== Gallus gallus Zinc finger CCCH domain-containing protein 11A (ZC3H11A) ==

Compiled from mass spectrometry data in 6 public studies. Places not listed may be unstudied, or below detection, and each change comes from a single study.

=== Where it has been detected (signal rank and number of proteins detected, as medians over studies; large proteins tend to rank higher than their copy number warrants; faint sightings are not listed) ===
* bursa of Fabricius (Gallus gallus with Reticuloendotheliosis virus) | #610 of 5600 (1 study)
* DT40 cells | #1500 of 5100 (2 studies, 740 to 2300)
* midbrain | #2500 of 5800 (1 study)
* brain | #3100 of 6300 (1 study)
* liver | #3200 of 5300 (1 study)

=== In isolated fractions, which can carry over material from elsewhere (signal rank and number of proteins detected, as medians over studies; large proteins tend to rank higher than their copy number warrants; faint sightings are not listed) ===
* DT40 cells, chromatin | #710 of 4200 (1 study)